# Coatomer subunit beta' (K7M8Y1) in Glycine max

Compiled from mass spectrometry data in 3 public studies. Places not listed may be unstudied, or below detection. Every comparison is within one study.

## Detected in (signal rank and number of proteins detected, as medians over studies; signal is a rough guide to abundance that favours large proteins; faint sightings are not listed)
- seed	no. 860 of 3500 (1 study)
- alternative protein food	no. 1300 of 4300 (1 study)
- leaf	no. 1800 of 7200 (1 study)